Rattus norvegicus Prolyl 4-hydroxylase subunit alpha-1 (P4ha1)

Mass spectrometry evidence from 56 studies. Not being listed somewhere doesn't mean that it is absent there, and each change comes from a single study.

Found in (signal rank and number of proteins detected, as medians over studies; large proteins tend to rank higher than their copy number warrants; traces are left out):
- cardiac fibroblasts [rank 64 of 2800 (1 study)]
- R28 cells [rank 110 of 4200 (1 study)]
- cardiomyocyte-neuron co-culture [rank 88 of 2500 (1 study)]
- bone marrow mesenchymal stromal cells [rank 240 of 7300 (1 study)]
- astrocytes [rank 200 of 2200 (2 studies, 110 to 280)]
- tendon [rank 63 of 220 (1 study)]
- RCS cells [rank 310 of 3400 (1 study)]
- Sertoli cells [rank 360 of 4400 (1 study)]
- cardiomyocytes [rank 360 of 3500 (4 studies, 190 to 660)]
- atrial cardiomyocytes [rank 610 of 4400 (1 study)]
- cortical neurons [rank 740 of 4700 (1 study)]
- C6 cells [rank 410 of 1100 (2 studies, 180 to 630)]
- skin [rank 370 of 780 (1 study)]
- primitive heart tube [rank 1300 of 7100 (1 study)]
- heart primordium [rank 1500 of 7200 (1 study)]
- INS-1 832/13 cells [rank 1000 of 3200 (1 study)]
- oligodendrocyte precursor cells [rank 1100 of 3400 (1 study)]
- lung [rank 1500 of 5100 (3 studies, 1400 to 2000)]
- ovary [rank 1200 of 2400 (1 study)]
- cultured neuronal cells [rank 2100 of 6300 (1 study)]
- testis [rank 1800 of 4200 (2 studies, 1700 to 1900)]
- spermatocytes [rank 1900 of 4300 (1 study)]
- heart [rank 2300 of 6500 (2 studies, 2100 to 2500)]
- NR8383 cells [rank 2300 of 6000 (1 study)]
- cochlea [rank 1300 of 2000 (1 study)]
- PC12 cells [rank 1800 of 3700 (2 studies, 1400 to 2300)]
- INS-1E cells [rank 3000 of 10000 (1 study)]
- heart ventricle [rank 1400 of 2100 (1 study)]
- neurointermediate lobe of pituitary [rank 2700 of 7400 (2 studies, 2600 to 2800)]
- heart left ventricle [rank 1900 of 3600 (2 studies, 1600 to 2200)]
- glomerulus [rank 2500 of 6200 (1 study)]
- spinal cord [rank 2400 of 5700 (4 studies, 360 to 4100)]
- left atrium [rank 2400 of 5600 (1 study)]
- skeletal muscle [rank 1900 of 3400 (1 study)]
- kidney [rank 2600 of 6200 (4 studies, 1800 to 3200)]
- right atrium [rank 2500 of 5700 (1 study)]
- spermatids [rank 2200 of 4200 (1 study)]
- submandibular gland [rank 2300 of 4700 (1 study)]
- left ventricle [rank 2500 of 5400 (1 study)]
- right ventricle [rank 2700 of 5300 (1 study)]
- kidney tubules [rank 3000 of 5900 (1 study)]
- trigeminal ganglion [rank 2900 of 4800 (1 study)]
- INS-1 cells [rank 3200 of 5000 (1 study)]
- hippocampus [rank 4400 of 8500 (2 studies, 4100 to 4800)]
- frontal cortex [rank 4000 of 6700 (1 study)]

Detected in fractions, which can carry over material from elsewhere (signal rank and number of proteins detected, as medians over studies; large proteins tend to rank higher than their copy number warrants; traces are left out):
- cardiomyocytes, membranes and myofilaments [rank 31 of 1500 (1 study)]
- L6 myoblasts, membranes [rank 390 of 6200 (1 study)]
- INS-1E cells, membranes [rank 1600 of 9300 (1 study)]
- INS-1E cells, nucleus [rank 1600 of 9300 (1 study)]

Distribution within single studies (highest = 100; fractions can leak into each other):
- fractions of INS-1E cells: nucleus 100, membranes 87, whole 35, cytoplasm 4

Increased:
- hearts of young Sprague-Dawley rats, males and females pooled | doxorubicin vs saline | 2.3x (n=6)
- neonatal rat ventricular myocytes in culture | Tbx18 transduction vs GFP transduction | 1.6x (n=5)

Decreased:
- angiotumoroids of primary rat breast tumor cells co-cultured with adipose-derived microvascular fragments in low-attachment culture vs spheroids of primary rat breast tumor cells grown in low-attachment culture | angiotumoroid (tumor cells plus microvascular fragments) vs tumor cell spheroid | 1.9x (n=4)
- rat INS-1E insulinoma cells | thapsigargin 200 nM (16 h) vs untreated | 3.9x (n=2)
- rat INS-1E insulinoma cells | thapsigargin 200 nM (24 h) vs untreated | 4x (n=2)

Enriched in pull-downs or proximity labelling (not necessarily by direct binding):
- streptavidin pull-downs of biotinylated proteins from neonatal rat ventricular cardiomyocytes expressing BioID2 | Cypher-BioID2 pull-down vs BioID2 alone | 3.9x (n=3)

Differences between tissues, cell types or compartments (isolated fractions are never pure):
- Rattus norvegicus | C6 glioma cells vs astrocytes | 1.7x lower (n=11)
- Rattus norvegicus | cardiac fibroblasts vs cardiomyocytes | 2.6x higher (n=3)
- Rattus norvegicus INS-1E cells | cytoplasm vs total lysate | 13x lower (n=3)
- Rattus norvegicus INS-1E cells | membrane fraction vs total lysate | 1.9x higher (n=3)
- Rattus norvegicus INS-1E cells | nucleus vs total lysate | 2.7x higher (n=3)